## Arabidopsis thaliana At1g21200 sequence-specific DNA binding transcription factor

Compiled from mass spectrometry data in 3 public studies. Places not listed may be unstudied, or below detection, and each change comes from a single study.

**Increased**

  roots of 11-day-old Arabidopsis thaliana seedlings; 10 mM KNO3 vs 1 mM KNO3, in anac mutant: 1.5-fold (n=3)

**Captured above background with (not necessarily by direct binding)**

  anti-FLAG immunoprecipitates from crosslinked nuclei of Arabidopsis thaliana seedlings; VRN1-FLAG line #37 IP vs IP in wild type without the transgene: 7.6-fold (n=2)
  GFP-trap pull-downs from nuclei of Arabidopsis thaliana shoot tissue; CHR4 pull-down vs YFP alone: quantified only in CHR4 bait (n=3)